Gamma-aminobutyric acid receptor subunit beta-3 (Gabrb3) in Mus musculus [P63080]

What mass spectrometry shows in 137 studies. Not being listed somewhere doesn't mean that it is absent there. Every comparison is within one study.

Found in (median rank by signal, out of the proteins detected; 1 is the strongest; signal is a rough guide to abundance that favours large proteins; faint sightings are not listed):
- dentate gyrus  rank 790 of 4700 (1 study)
- medial prefrontal cortex  rank 810 of 2400 (1 study)
- mixed forebrain culture  rank 1100 of 3300 (1 study)
- primary neurons  rank 2100 of 9200 (1 study)
- corpus callosum  rank 1600 of 5100 (2 studies, 1100 to 2100)
- cultured hippocampal neurons  rank 1500 of 4400 (1 study)
- cortical neurons  rank 1800 of 6000 (5 studies, 1500 to 2700)
- cortex  rank 1500 of 4200 (3 studies, 430 to 2100)
- hippocampus  rank 1600 of 4500 (35 studies, middle half 1300 to 2000)
- brain  rank 1900 of 5700 (34 studies, middle half 1400 to 2400)
- cerebral cortex  rank 1800 of 5000 (13 studies, middle half 1700 to 3200)
- hippocampal neurons  rank 2200 of 7300 (2 studies, 2100 to 2400)
- hippocampal CA pyramidal cell layer  rank 1600 of 3800 (1 study)
- frontal cortex  rank 2000 of 5400 (2 studies, 1700 to 2400)
- retina  rank 2100 of 5800 (5 studies, 1700 to 3500)
- hypothalamus  rank 2300 of 6300 (5 studies, 1800 to 2600)
- cortico-hippocampal neurons  rank 1900 of 3800 (1 study)
- striatum  rank 2400 of 6100 (6 studies, 1600 to 4200)
- olfactory bulb  rank 2200 of 4800 (2 studies, 1800 to 2600)
- forebrain excitatory neurons  rank 2200 of 4700 (1 study)
- dentate gyrus granule cell layer  rank 2000 of 3700 (1 study)
- brainstem  rank 2400 of 5000 (2 studies, 2000 to 2800)
- nucleus accumbens  rank 2600 of 5400 (1 study)
- prefrontal cortex  rank 2800 of 5600 (4 studies, 1700 to 3200)
- neural retina  rank 3100 of 6200 (2 studies, 2800 to 3400)
- cerebellum  rank 3500 of 6600 (5 studies, 960 to 3900)
- thalamus  rank 4500 of 8800 (1 study)
- kidney  rank 5000 of 11000 (1 study)
- liver  rank 6200 of 11000 (1 study)

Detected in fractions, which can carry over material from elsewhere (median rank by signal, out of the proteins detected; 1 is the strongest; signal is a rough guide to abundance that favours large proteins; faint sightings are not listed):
- brain, extracellular vesicles  rank 300 of 2400 (2 studies, 130 to 460)
- striatum, synaptic membranes  rank 570 of 3000 (1 study)
- prefrontal cortex, synaptic membranes  rank 770 of 3100 (1 study)
- hippocampus, synaptosomes  rank 1300 of 8100 (1 study)
- hippocampus, synaptic membranes  rank 800 of 2900 (1 study)
- synaptosomes  rank 820 of 3000 (1 study)
- striatum, synaptosomes  rank 1400 of 7800 (1 study)
- cerebral cortex, synaptosomes  rank 1400 of 8100 (1 study)
- brain, synaptoneurosomes  rank 1200 of 4300 (1 study)
- cortical neuron soma, soma  rank 1700 of 5800 (1 study)
- cerebral cortex, synaptoneurosomes  rank 2200 of 8600 (1 study)

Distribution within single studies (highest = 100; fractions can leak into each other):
- cerebral cortex 100, hippocampus 95, cerebellum 40
- brain 100, kidney 36, liver 20
- brain 100
- dorsal spinal cord 100
- frontal cortex 100, hippocampus 93, olfactory bulb 85, septum 55, down to striatum 41

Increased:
- brain of C57BL/6J mice | 4 weeks vs 1 week of age | 1.5-fold (n=9)

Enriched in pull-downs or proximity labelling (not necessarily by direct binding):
- pull-downs with anti-gephyrin or control binders from cortex and hippocampus lysates of adult C57BL/6J mice vs pull-downs with control IgG from cortex and hippocampus lysates of adult C57BL/6J mice | anti-gephyrin antibody 3B11 pull-down vs control IgG pull-down | quantified only in 3B11 antibody (n=3, technical repeats)
- pull-downs with anti-gephyrin or control binders from cortex and hippocampus lysates of adult C57BL/6J mice | anti-gephyrin DARPin-hFc 27F3 pull-down vs control DARPin E3_5-hFc pull-down | quantified only in DARPin 27F3 (n=3, technical repeats)
- pull-downs with anti-gephyrin or control binders from cortex and hippocampus lysates of adult C57BL/6J mice | anti-gephyrin DARPin-hFc 27G2 pull-down vs control DARPin E3_5-hFc pull-down | quantified only in DARPin 27G2 (n=3, technical repeats)
- biotin-labeled proteins enriched from mouse cerebellum after in vivo photo-proximity labeling with GRID2 nanobody Nb381-DBF and labeling reagent 2 | light irradiation (50 mA) vs 0 mA | 2-fold (n=2)
- BioID streptavidin pull-downs from cultured mouse cortical neurons | PSD95 BioID pull-down vs luciferase BioID control | 2.1-fold (n=3)
- biotin-phenol proximity-labeled streptavidin pull-downs from AAV-infected primary mouse cortical neurons | APEX2-CDK3 proximity labeling vs control AAV | 3.7-fold (n=3)
- immunoprecipitates from mouse hippocampus extract | anti-α1 IP vs anti-Gria2/3 control IP | 250-fold (n=4)
- immunoprecipitates from mouse hippocampus extract | anti-α5 IP vs anti-Gria2/3 control IP | 74-fold (n=4)
- immunoprecipitates from mouse hippocampus extract | anti-Neuroligin 2 IP vs anti-Gria2/3 control IP | 20-fold (n=4)
- immunoprecipitates from mouse olfactory bulb extract | anti-α1 IP vs anti-Gria2/3 control IP | 93-fold (n=4)
- immunoprecipitates from mouse olfactory bulb extract | anti-α5 IP vs anti-Gria2/3 control IP | 35-fold (n=4)
- immunoprecipitates from mouse olfactory bulb extract | anti-Neuroligin 2 IP vs anti-Gria2/3 control IP | 18-fold (n=4)
- streptavidin pull-downs from ventral midbrain of adult mice with APEX2 expressed in dopaminergic neurons | APEX2 labeling vs APEX2-negative control | quantified only in VM APEX2 (n=4)

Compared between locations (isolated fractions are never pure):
- Mus musculus | brain capillary fraction vs whole brain lysate | 17-fold lower (n=4)
- Mus musculus | isolated brain endothelial cells vs full brain tissue | quantified only in Full brain (n=4)
- Mus musculus synaptic membranes | cerebellum vs hippocampus, males | 1.9-fold lower (n=4)
- Mus musculus | cerebellum vs frontal cortex | 2.1-fold lower (n=8)
- Mus musculus | dorsal spinal cord vs dorsal root ganglia | quantified only in Spinal cord (n=6)
- Mus musculus | kidney vs brain | 2.9-fold lower (n=2)
- Mus musculus | liver vs brain | 5.2-fold lower (n=2)

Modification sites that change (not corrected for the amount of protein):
- S356 phosphorylation (P63080): hippocampus of adult male C57BL/6N mice | pilocarpine-induced status epilepticus vs mock treatment, both 4 h after, diazepam given to both | 1.6-fold lower (n=4)
- S432 phosphorylation (P63080): cultured hippocampal neurons from mouse embryos (DIV21) | high KCl (56 mM, 5 min) vs low KCl (5.6 mM, 5 min) | 2.3-fold higher (n=4)
- S433 phosphorylation (P63080): cultured hippocampal neurons from mouse embryos (DIV21) | high KCl (56 mM, 5 min) vs low KCl (5.6 mM, 5 min) | 2-fold higher (n=4)